## Arabidopsis thaliana At3g51130 – PHAF1 protein At3g51130

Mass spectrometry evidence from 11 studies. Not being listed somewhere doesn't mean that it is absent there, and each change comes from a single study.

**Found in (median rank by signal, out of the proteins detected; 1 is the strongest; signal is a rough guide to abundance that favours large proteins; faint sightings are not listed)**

  mature pollen: #1700 of 3700 (1 study)
  root: #3200 of 6100 (2 studies, 3000 to 3400)
  seedling: #3000 of 5400 (4 studies, 2300 to 3800)
  cell suspension culture: #3100 of 4800 (1 study)
  seed: #4100 of 7800 (1 study)

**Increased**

  seeds of Arabidopsis thaliana accession Cvi-0 vs seeds of Arabidopsis thaliana accession Col-0; Cvi-0 vs Col-0, imbibed seeds, monosomal fraction: 2.2× (n=3)
  Arabidopsis thaliana Col-0 plants; nitrogen starvation vs control with nitrogen: 2× (n=4)
  Arabidopsis thaliana plants; nitrogen starvation vs control with nitrogen, in atg7 knockout: 1.6× (n=4)